**Plasma glycerophospholipids in human cirrhosis compared with normal liver histology**

Blood plasma from adults with biopsy-confirmed cirrhosis related to fatty liver disease was compared with plasma from surgical patients with normal liver histology. Glycerophospholipid species were quantified by targeted LC-MS. The liver produces most plasma phosphatidylcholine as part of secreted lipoproteins and relies on phosphatidylethanolamine methylation and dietary essential fatty acids to do so.

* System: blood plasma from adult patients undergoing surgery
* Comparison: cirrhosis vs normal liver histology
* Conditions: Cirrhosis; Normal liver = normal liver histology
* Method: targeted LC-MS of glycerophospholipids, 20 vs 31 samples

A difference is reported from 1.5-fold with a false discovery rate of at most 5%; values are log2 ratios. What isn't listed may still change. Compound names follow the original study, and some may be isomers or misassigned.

Of 71 compounds tested, 1 was higher and 18 lower in “Cirrhosis” than in “Normal liver”.

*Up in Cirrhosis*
* PC 32:0 [+0.8, 17/20 agree]

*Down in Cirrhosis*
* PC 38:6 [-1.1, 20/20 agree]
* PC 38:4 [-1.1, 20/20 agree]
* PC 36:4 [-1.1, 20/20 agree]
* PE 40:6 [-1.1, 18/20 agree]
* PE 38:6 [-1.1, 18/20 agree]
* PE P-40:5 [-1.0, 18/20 agree]
* PC 40:6 [-1.0, 20/20 agree]
* PE 38:4 [-1.0, 18/20 agree]
* PC 38:5 [-0.9, 19/20 agree]
* PC 34:3 [-0.8, 20/20 agree]
* PC 38:3 [-0.8, 20/20 agree]
* PE 38:5 [-0.8, 19/20 agree]
* PE 40:5 [-0.7, 15/19 agree]
* PE P-40:4 [-0.7, 19/20 agree]
* PI 38:4 [-0.7, 19/20 agree]
* PC 40:5 [-0.7, 20/20 agree]
* PE 36:4 [-0.6, 20/20 agree]
* PC O-36:1 [-0.6, 14/20 agree]

Phosphatidylcholines and phosphatidylethanolamines with arachidonate- or docosahexaenoate-type compositions (38:4, 38:6, 40:6) are about two-fold lower in cirrhosis, whereas the saturated PC 32:0 rises. Depletion of polyunsaturated phospholipids is consistent with reduced hepatic lipoprotein output and altered fatty acid desaturation in advanced liver disease. Differences in nutrition and treatment between cirrhotic and control patients may contribute.